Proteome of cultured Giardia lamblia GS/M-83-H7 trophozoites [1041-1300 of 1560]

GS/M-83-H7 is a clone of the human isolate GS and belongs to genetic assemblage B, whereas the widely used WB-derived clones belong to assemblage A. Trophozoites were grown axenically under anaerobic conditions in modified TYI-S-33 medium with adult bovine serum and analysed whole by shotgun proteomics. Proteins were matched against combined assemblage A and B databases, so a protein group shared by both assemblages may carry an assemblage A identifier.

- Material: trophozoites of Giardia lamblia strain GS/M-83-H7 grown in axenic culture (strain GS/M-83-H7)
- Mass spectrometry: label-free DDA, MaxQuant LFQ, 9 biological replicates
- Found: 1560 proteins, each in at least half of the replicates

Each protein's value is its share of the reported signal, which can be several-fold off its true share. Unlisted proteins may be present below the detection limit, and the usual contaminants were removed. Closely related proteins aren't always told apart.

| gene or accession | protein | share (ppm) | found in |
| --- | --- | --- | --- |
| GL50803_7953 | ATPase ASNA1 homolog | 48 | 9/9 |
| GL50803_33685 |  | 47 | 9/9 |
| GL50803_17106 |  | 47 | 7/9 |
| GSB_16192 | Uncharacterized protein | 47 | 9/9 |
| GSB_22677 | nitroreductase Fd-NR2 | 47 | 9/9 |
| GSB_153283 | Uncharacterized protein | 47 | 9/9 |
| GSB_91354 | SHIPPO repeat domain-containing protein | 47 | 9/9 |
| GSB_11953 | Putative WD-repeat family protein | 47 | 9/9 |
| GSB_151112 | Ankyrin repeat protein | 46 | 9/9 |
| GSB_152204 | Variant-specific surface protein | 46 | 9/9 |
| GL50803_8842 |  | 46 | 9/9 |
| GSB_7261 | Phosphatidylinositol-4-phosphate 5-kinase | 46 | 9/9 |
| GL50803_96264 |  | 46 | 9/9 |
| GSB_16180 | Protein phosphatase methylesterase 1 | 46 | 9/9 |
| GL50803_3209 |  | 45 | 9/9 |
| GSB_10969 | Cytosolic Fe-S cluster assembly factor NUBP1 homolog | 45 | 9/9 |
| GSB_150126 | Uncharacterized protein | 45 | 9/9 |
| GL50803_6617 |  | 45 | 9/9 |
| GL50803_16450 |  | 45 | 9/9 |
| GSB_150657 | Peptide-methionine (R)-S-oxide reductase | 45 | 9/9 |
| GSB_153461 | Variant-specific surface protein | 45 | 9/9 |
| GSB_16267 | Meiosis-specific nuclear structural protein 1 | 45 | 9/9 |
| GL50803_8560 |  | 45 | 9/9 |
| GL50803_17069 |  | 44 | 9/9 |
| GL50803_17586 |  | 44 | 9/9 |
| GSB_17190 | Peptide chain release factor, eRF1 domain | 44 | 9/9 |
| GSB_27059 | Proteasome subunit beta | 44 | 9/9 |
| GSB_4349 | Methyltransferase | 44 | 9/9 |
| GL50803_101326 |  | 44 | 6/9 |
| GSB_2012 | Uncharacterized protein | 44 | 9/9 |
| GSB_7030 | Prefoldin subunit 3 | 44 | 9/9 |
| GSB_91220 | Serine/threonine-protein kinase NEK | 44 | 9/9 |
| GSB_91398 | Protein Translation Initiation Factor 2 subunit beta (IF-2b) | 44 | 9/9 |
| GSB_150121 | Variant-specific surface protein | 44 | 9/9 |
| GSB_152416 | Variant-specific surface protein | 44 | 9/9 |
| GL50803_2825 |  | 43 | 8/9 |
| GSB_9824 | proteasome endopeptidase complex | 43 | 9/9 |
| GSB_12109 | 1-acyl-sn-glycerol-3-phosphate acyltransferase | 43 | 8/9 |
| GL50803_7414 |  | 43 | 9/9 |
| GL50803_17165 |  | 43 | 9/9 |
| GSB_16227 | Ankyrin repeat protein | 43 | 9/9 |
| GL50803_18470 |  | 43 | 9/9 |
| GL50803_2834 |  | 43 | 9/9 |
| GSB_151347 | RanBD1 domain-containing protein | 42 | 9/9 |
| GSB_16567 | Protein phosphatase PP2A regulatory subunit A | 42 | 9/9 |
| GSB_153138 | Importin N-terminal domain-containing protein | 42 | 9/9 |
| GSB_2732 | Transcriptional regulator, Xre family protein | 42 | 9/9 |
| GSB_87677 | Serine/threonine protein kinase | 42 | 9/9 |
| GSB_150176 | Uncharacterized protein | 42 | 9/9 |
| GSB_151654 | Uncharacterized protein | 42 | 9/9 |
| GL50803_9493 |  | 42 | 8/9 |
| GSB_150086 | EGF-like domain-containing protein | 41 | 9/9 |
| GSB_153908 | Chromosome segregation protein SMC | 41 | 9/9 |
| GSB_14135 | Nucleoside diphosphate kinase | 41 | 9/9 |
| GSB_152528 | Uncharacterized protein | 41 | 9/9 |
| GL50803_16916 |  | 41 | 8/9 |
| GL50803_17164 |  | 40 | 8/9 |
| GL50803_4039 |  | 40 | 8/9 |
| GSB_153472 | purine-nucleoside phosphorylase | 40 | 9/9 |
| GL50803_6330 |  | 40 | 9/9 |
| GSB_10893 | non-specific serine/threonine protein kinase | 40 | 9/9 |
| GL50803_13269 |  | 40 | 9/9 |
| GSB_17451 | Deoxyadenosine kinase / Deoxycytidine kinase | 40 | 9/9 |
| GL50803_14934 |  | 40 | 9/9 |
| GSB_17000 | Peptidyl-prolyl cis-trans isomerase | 40 | 9/9 |
| GL50803_87446 |  | 39 | 9/9 |
| GL50803_9720 |  | 39 | 9/9 |
| GSB_11214 | Serine/threonine protein kinase | 39 | 9/9 |
| GSB_11287 | H/ACA ribonucleoprotein complex subunit 2 | 39 | 9/9 |
| GSB_17566 | non-specific serine/threonine protein kinase | 39 | 9/9 |
| GSB_153753 | Heat shock protein 82 | 38 | 9/9 |
| GL50803_86683 |  | 38 | 9/9 |
| GSB_15549 | Outer dynein arm-docking complex subunit 4 | 38 | 9/9 |
| GSB_2933 | Calcium-binding protein | 38 | 9/9 |
| GSB_8789 | Putative Kelch domain protein | 38 | 9/9 |
| GL50803_009750 | Intraflagellar transport protein 74/72 | 38 | 9/9 |
| GSB_14963 | Chromosome segregation protein SMC | 38 | 9/9 |
| GSB_151711 | Eh domain binding protein epsin | 38 | 9/9 |
| GSB_154425 | Variant-specific surface protein | 38 | 9/9 |
| GSB_7009 | Adenylate kinase | 37 | 9/9 |
| GSB_11683 | Alpha-3 giardin | 37 | 9/9 |
| GL50803_17430 |  | 37 | 9/9 |
| GSB_94117 | Uncharacterized protein | 37 | 9/9 |
| GSB_150098 | Ankyrin repeat protein | 37 | 9/9 |
| GSB_3934 | Uncharacterized protein | 37 | 9/9 |
| GSB_10324 | Ribulose-phosphate 3-epimerase | 37 | 9/9 |
| GL50803_15148 |  | 37 | 8/9 |
| GSB_9276 | Variant-specific surface protein | 37 | 9/9 |
| GL50803_17393 |  | 37 | 9/9 |
| GSB_154342 | Variant-specific surface protein | 37 | 9/9 |
| GSB_6170 | Coatomer delta subunit | 37 | 9/9 |
| GSB_17165 | ABC transporter ATP-binding protein | 37 | 9/9 |
| GSB_2098 | Superfamily II DNA and RNA helicase | 36 | 9/9 |
| GL50803_7204 |  | 36 | 8/9 |
| GSB_24947 | Uncharacterized protein | 36 | 9/9 |
| GL50803_137753 |  | 36 | 9/9 |
| GSB_15538 | Protein Translation Initiation Factor 5 (IF-5) | 36 | 9/9 |
| GL50803_11713 |  | 36 | 7/9 |
| GSB_150695 | Prefoldin subunit | 36 | 9/9 |
| GSB_152529 | adenosylhomocysteine nucleosidase | 36 | 9/9 |
| GSB_151619 | Uncharacterized protein | 35 | 9/9 |
| GSB_95787 | Putative Dpy-30 motif protein | 35 | 9/9 |
| GSB_153907 | Uncharacterized protein | 35 | 9/9 |
| GL50803_8770 |  | 35 | 9/9 |
| GL50803_23492 |  | 35 | 9/9 |
| GSB_6344 | Ankyrin repeat protein | 34 | 9/9 |
| GSB_154429 | Ribulose-phosphate 3-epimerase | 34 | 9/9 |
| GL50803_15871 |  | 34 | 6/9 |
| GSB_154130 | Ankyrin repeat protein | 34 | 9/9 |
| GSB_7865 | asparaginase | 34 | 9/9 |
| GSB_7520 | Uncharacterized protein | 34 | 9/9 |
| GSB_12807 | Putative thioredoxin domain protein, phosducin related family | 33 | 8/9 |
| GL50803_13452 |  | 33 | 9/9 |
| GSB_153303 | Uncharacterized protein | 33 | 9/9 |
| GSB_15310 | Cilia- and flagella-associated protein 52 | 33 | 9/9 |
| GSB_13127 | Proteasome subunit beta | 33 | 9/9 |
| GL50803_3042 |  | 33 | 9/9 |
| GL50803_0017105 | Intraflagellar transport protein 172 | 32 | 9/9 |
| GSB_14311 | Serine/threonine-protein phosphatase | 32 | 9/9 |
| GSB_15445 | Uncharacterized protein | 32 | 9/9 |
| GL50803_11604 |  | 32 | 8/9 |
| GSB_13273 | Axonemal dynein light chain | 32 | 9/9 |
| GSB_35670 | Transporter | 32 | 9/9 |
| GSB_3760 | Ankyrin repeat protein | 32 | 9/9 |
| GSB_16526 | Putative WD-repeat family protein | 32 | 9/9 |
| GSB_15546 | Uncharacterized protein | 32 | 9/9 |
| GSB_100955 | Mitotic spindle checkpoint component MAD2 | 32 | 9/9 |
| GL50803_0015428 | Intraflagellar transport protein 81 | 32 | 8/9 |
| GSB_150244 | Uncharacterized protein | 32 | 8/9 |
| GSB_17347 | cAMP-dependent protein kinase, dimerization/docking domain protein | 31 | 9/9 |
| GSB_11599 | Histidine phosphatase superfamily (Branch 2) protein | 31 | 9/9 |
| GSB_112932 | Cell motility MEMO family protein | 31 | 9/9 |
| GSB_17608 | Ankyrin repeat protein | 31 | 9/9 |
| GSB_150270 | Thioredoxin domain-containing protein | 31 | 9/9 |
| GL50803_23888 |  | 31 | 9/9 |
| GSB_151460 | separase | 31 | 8/9 |
| GL50803_11683 |  | 31 | 9/9 |
| GL50803_8460 |  | 31 | 9/9 |
| GL50803_16367 |  | 31 | 9/9 |
| GL50803_7287 |  | 31 | 9/9 |
| GSB_152182 | CDP-diacylglycerol--glycerol-3-phosphate 3-phosphatidyltransferase | 31 | 9/9 |
| GSB_6148 | Acylamino-acid-releasing enzyme | 31 | 9/9 |
| GSB_151116 | non-specific serine/threonine protein kinase | 30 | 9/9 |
| GSB_4843 | Ankyrin repeat protein | 30 | 9/9 |
| GSB_7799 | Alpha-4 giardin | 30 | 9/9 |
| GSB_153300 | Uncharacterized protein | 30 | 9/9 |
| GSB_151502 | PCI domain-containing protein | 30 | 9/9 |
| GSB_14787 | Phosphatidylinositol 5-phosphate phosphatase | 30 | 9/9 |
| GSB_153437 | Pep3/Vps18 RING C-terminal domain-containing protein | 30 | 9/9 |
| GSB_150107 | Variant-specific surface protein | 30 | 9/9 |
| GL50803_20551 |  | 30 | 9/9 |
| GL50803_8172 |  | 30 | 9/9 |
| GSB_7511 | Inosine triphosphate pyrophosphatase | 30 | 8/9 |
| GSB_150591 | Putative zinc finger protein | 30 | 9/9 |
| GSB_10856 | Alpha-snap | 30 | 9/9 |
| GSB_28699 | Uncharacterized protein | 30 | 9/9 |
| GSB_150018 | Threonyl and alanyl tRNA synthetase second additional domain | 30 | 9/9 |
| GSB_96616 | cyclin-dependent kinase | 30 | 9/9 |
| GSB_4039 | Hydroxylamine reductase | 29 | 9/9 |
| GSB_9505 |  | 29 | 9/9 |
| GSB_153807 | Uncharacterized protein | 29 | 9/9 |
| GSB_150028 | Uncharacterized protein | 29 | 9/9 |
| GSB_137754 | HECT-type E3 ubiquitin transferase | 29 | 9/9 |
| GSB_151511 | Uncharacterized protein | 29 | 9/9 |
| GSB_4977 | Serine/threonine protein kinase | 29 | 9/9 |
| GSB_15535 | Deoxyhypusine synthase | 29 | 9/9 |
| GSB_17278 | Radial spoke head protein 9 homolog | 29 | 9/9 |
| GSB_92246 | Calcium-transporting ATPase | 29 | 8/9 |
| GSB_21331 | ATP-dependent 26S proteasome regulatory subunit | 29 | 9/9 |
| GSB_151050 | Uncharacterized protein | 29 | 9/9 |
| GSB_3977 | Cyclin box fold, protein binding domain protein | 28 | 9/9 |
| GSB_16811 | ZipA | 28 | 9/9 |
| GSB_152674 | Variant-specific surface protein | 28 | 9/9 |
| GSB_15995 | Chromosome segregation protein SMC | 28 | 7/9 |
| GSB_9045 | Putative thioredoxin family protein | 28 | 8/9 |
| GL50803_2338 |  | 28 | 9/9 |
| GSB_8074 | inorganic diphosphatase | 28 | 8/9 |
| GL50803_16811 |  | 27 | 9/9 |
| GL50803_112557 |  | 27 | 9/9 |
| GSB_21750 | ribose-phosphate diphosphokinase | 27 | 9/9 |
| GSB_9376 | Protein transport protein SEC23 | 27 | 9/9 |
| GSB_5012 | Rhodanese domain-containing protein | 27 | 9/9 |
| GSB_23235 | Ankyrin repeat protein | 27 | 6/9 |
| GSB_153835 | 26S proteasome subunit RPN7 | 27 | 9/9 |
| GSB_150303 | Putative leucine-rich repeat protein | 27 | 9/9 |
| GSB_113554 | 26S proteasome subunit, P45 family protein | 27 | 9/9 |
| GSB_150541 | Coatomer beta subunit | 27 | 9/9 |
| GL50803_9489 |  | 27 | 9/9 |
| GL50803_9899 |  | 27 | 5/9 |
| GL50803_5603 |  | 27 | 9/9 |
| GSB_93011 | Ankyrin repeat protein | 27 | 9/9 |
| GSB_150237 | Uncharacterized protein | 27 | 9/9 |
| GL50803_14216 |  | 27 | 8/9 |
| GSB_8189 | ubiquitinyl hydrolase 1 | 27 | 9/9 |
| GL50803_16993 |  | 27 | 9/9 |
| GSB_15011 | Uncharacterized protein | 27 | 9/9 |
| GL50803_6081 |  | 27 | 9/9 |
| GL50803_13981 |  | 27 | 8/9 |
| GSB_151419 | CFA20 domain-containing protein | 27 | 9/9 |
| GSB_17430 | FACT complex subunit | 26 | 9/9 |
| GSB_6081 | Ankyrin repeat protein | 26 | 9/9 |
| GSB_7778 | Uncharacterized protein | 26 | 9/9 |
| GSB_154921 | Ankyrin repeat protein | 26 | 9/9 |
| GSB_150659 | DUF4485 domain-containing protein | 26 | 9/9 |
| GSB_154020 | Ubiquitin carboxyl-terminal hydrolase | 26 | 9/9 |
| GSB_8770 | Uracil-DNA glycosylase | 26 | 9/9 |
| GSB_12950 | Ubiquitin-conjugating enzyme E2 | 26 | 8/9 |
| GSB_4538 | Putative Dpy-30 motif protein | 26 | 9/9 |
| GSB_114307 | Serine/threonine-protein kinase NEK | 26 | 9/9 |
| GL50803_13904 |  | 26 | 9/9 |
| GSB_17474 | FHA domain-containing protein | 26 | 8/9 |
| GL50803_16013 |  | 25 | 7/9 |
| GL50803_17403 |  | 25 | 8/9 |
| GSB_154137 | Uncharacterized protein | 25 | 5/9 |
| GSB_11311 | non-specific serine/threonine protein kinase | 25 | 8/9 |
| GSB_14604 | ATPase involved in chromosome partitioning | 25 | 9/9 |
| GSB_154541 | Variant-specific surface protein | 25 | 9/9 |
| GL50803_0014713 | Intraflagellar transport protein 57 | 25 | 9/9 |
| GSB_13478 | p-loop containing nucleoside triphosphate hydrolase superfamily protein | 25 | 9/9 |
| GL50803_3367 |  | 25 | 9/9 |
| GSB_16156 | Uncharacterized protein | 24 | 9/9 |
| GSB_10341 | Uncharacterized protein | 24 | 9/9 |
| GSB_15215 | Serine/threonine-protein phosphatase | 24 | 9/9 |
| GSB_152979 | CAF1 ribonuclease family protein | 24 | 9/9 |
| GSB_16612 | tyrosine--tRNA ligase | 24 | 9/9 |
| GSB_4624 | Uncharacterized protein | 24 | 8/9 |
| GSB_13825 | Kinesin-like protein | 24 | 9/9 |
| GL50803_113987 |  | 24 | 9/9 |
| GSB_9121 | Uncharacterized protein | 24 | 9/9 |
| GSB_16602 | CPL domain-containing protein | 24 | 9/9 |
| GSB_15428 | Chromosome segregation protein SMC | 24 | 9/9 |
| GSB_28234 | Adenylate kinase | 24 | 9/9 |
| GSB_17110 | Exportin-2 central domain-containing protein | 24 | 9/9 |
| GSB_2013 | Putative glutaredoxin family protein | 24 | 7/9 |
| GSB_101918 | Uncharacterized protein | 23 | 9/9 |
| GSB_91374 | Chromosome segregation protein SMC | 23 | 9/9 |
| GSB_151017 | Putative alpha/beta hydrolase family protein | 23 | 9/9 |
| GSB_17371 | Dynein light chain | 23 | 9/9 |
| GSB_151240 | protein geranylgeranyltransferase type II | 23 | 9/9 |
| GSB_7578 | Calcium binding motif EF-hand protein | 23 | 9/9 |
| GSB_152728 | Signal recognition particle subunit SRP68 | 23 | 9/9 |
| GL50803_14200 |  | 23 | 9/9 |
| GL50803_16731 |  | 23 | 6/9 |
| GSB_150227 | Uncharacterized protein | 23 | 9/9 |
| GL50803_94582 |  | 23 | 9/9 |
| GSB_94658 | Nuclear pore localisation protein Npl4 ubiquitin-like domain-containing protein | 23 | 9/9 |
| GL50803_6404 |  | 23 | 9/9 |
| GL50803_14460 |  | 23 | 8/9 |
| GSB_94654 | Uncharacterized protein | 23 | 9/9 |
| GSB_153210 | Chromosome segregation protein SMC | 23 | 9/9 |
| GSB_10843 | Serine carboxypeptidase S28 | 23 | 9/9 |
| GSB_10911 | Ankyrin repeat protein | 22 | 9/9 |
| GSB_11595 | Glycosyltransferase family 8 protein | 22 | 9/9 |
| GSB_16733 | Serine/threonine protein kinase | 22 | 9/9 |
| GSB_3994 | Ubiquitin fusion degradation protein 1 | 22 | 9/9 |
| GL50803_15823 |  | 22 | 9/9 |
| GSB_11713 | Prefoldin beta subunit | 22 | 9/9 |
| GL50803_13998 |  | 22 | 9/9 |
| GL50803_5942 |  | 22 | 5/9 |
| GSB_17116 | Cytochrome b5 domain-containing protein 1 | 22 | 9/9 |